## Saccharomyces cerevisiae ARE1, Sterol O-acyltransferase 1

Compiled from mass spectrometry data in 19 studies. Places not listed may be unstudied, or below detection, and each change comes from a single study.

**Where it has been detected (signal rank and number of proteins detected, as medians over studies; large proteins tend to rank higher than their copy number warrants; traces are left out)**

  cultured cells | rank 2200 of 3600 (9 studies, middle half 1800 to 2500)

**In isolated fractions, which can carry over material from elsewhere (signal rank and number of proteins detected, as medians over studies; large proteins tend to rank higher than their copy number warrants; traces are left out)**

  cultured cells, ER membranes, Elo3 immunoisolation | rank 190 of 2100 (1 study)
  cultured cells, ER membranes, Rtn1 immunoisolation | rank 330 of 1600 (1 study)

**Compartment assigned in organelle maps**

  endoplasmic reticulum | yeast cells

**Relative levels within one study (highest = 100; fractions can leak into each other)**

  fractions of cultured cells: ER membranes, Rtn1 immunoisolation 100, carbonate-washed membranes 17, crude membranes 8, whole 3
  fractions of cultured cells: 30 kDa filter retentate 100, 100 kDa filter retentate 48, 50 kDa filter retentate 45
  fractions of cultured cells: 6,000 g pellet 100, 1,000 g pellet 87, 3,000 g pellet 79, 12,000 g pellet 47

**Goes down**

  chromatin fraction of alpha-factor G1-arrested Saccharomyces cerevisiae cells; Zeocin vs untreated, in wild-type cells: 1.3× (n=3)
  clarified lysate of Saccharomyces cerevisiae BY4742 cells from log-phase culture; desiccated and rehydrated soluble fraction vs total lysate: 2.8× (n=3)

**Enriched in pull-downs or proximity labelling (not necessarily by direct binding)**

  anti-HA pull-downs from Saccharomyces cerevisiae cell lysates; HA-PUB1 mutant N pull-down vs background control pull-down: 3.3× (n=5)

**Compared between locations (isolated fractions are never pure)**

  Saccharomyces cerevisiae cells expressing Elo3 bait grown in SCD complete medium; Elo3-isolated ER membranes vs whole cell lysate: 22× higher (n=3)
  Saccharomyces cerevisiae cells expressing Rtn1 bait grown in SCD complete medium; Rtn1-isolated ER membranes vs whole cell lysate: 18× higher (n=3)

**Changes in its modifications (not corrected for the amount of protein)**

  S45 phosphorylation (P25628): Saccharomyces cerevisiae BY4741 cells; starvation vs exponential growth: 2.2× lower (n=2)
  S59 phosphorylation (P25628): Saccharomyces cerevisiae wild-type cells grown in synthetic dextrose complete medium; nitrogen starvation vs exponential growth, wild type: 2.7× higher (n=6)
  Y335 phosphorylation (P25628): Saccharomyces cerevisiae wild-type cells grown in synthetic dextrose complete medium; nitrogen starvation vs exponential growth, wild type: 2× lower (n=6)